# PABPC4 Polyadenylate-binding protein, Sus scrofa [F1SV06]

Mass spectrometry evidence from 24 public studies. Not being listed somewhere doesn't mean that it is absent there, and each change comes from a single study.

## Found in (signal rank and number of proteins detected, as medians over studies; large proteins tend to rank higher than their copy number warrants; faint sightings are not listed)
- pancreas [no. 310 of 6500 (2 studies, 280 to 330)]
- right ventricle [no. 430 of 5000 (1 study)]
- left ventricle [no. 440 of 5000 (1 study)]
- left atrium [no. 470 of 5200 (1 study)]
- right atrium [no. 520 of 5200 (1 study)]
- distal colon [no. 420 of 3200 (1 study)]
- liver [no. 600 of 5600 (1 study)]
- duodenum [no. 520 of 3500 (1 study)]
- longissimus dorsi muscle [no. 630 of 5100 (1 study)]
- pancreatic ductal organoids [no. 820 of 8300 (1 study)]
- pituitary gland [no. 740 of 6400 (1 study)]
- cecum [no. 590 of 3500 (1 study)]
- skeletal muscle [no. 660 of 3000 (1 study)]
- proximal colon [no. 920 of 3500 (1 study)]
- anterior pituitary cells [no. 1300 of 6400 (1 study)]
- IPEC-J2 cells [no. 730 of 2000 (1 study)]
- stomach pylorus [no. 900 of 3000 (1 study)]
- jejunum [no. 990 of 3500 (1 study)]
- heart [no. 840 of 2400 (1 study)]
- endometrium [no. 1400 of 5100 (1 study)]
- peripheral blood mononuclear cells [no. 1100 of 2800 (1 study)]
- heart left ventricle [no. 1100 of 2400 (2 studies, 690 to 1500)]
- airway leukocytes [no. 1200 of 2400 (1 study)]
- lung [no. 2100 of 6100 (1 study)]
- ileum [no. 1600 of 3300 (1 study)]
- granulosa cells [no. 1800 of 3700 (2 studies, 1600 to 2100)]
- IPEC-J2 cells (Sus scrofa with Salmonella enterica) [no. 1400 of 2100 (1 study)]
- stomach fundus [no. 1500 of 2400 (1 study)]
- cerebral cortex [no. 2200 of 4600 (1 study)]
- kidney [no. 1900 of 3300 (1 study)]
- caudate nucleus [no. 2400 of 5100 (1 study)]
- lung [no. 3100 of 4600 (1 study)]

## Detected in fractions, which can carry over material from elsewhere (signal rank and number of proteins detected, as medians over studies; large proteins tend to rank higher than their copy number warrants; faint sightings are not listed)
- heart, extracellular matrix [no. 100 of 530 (1 study)]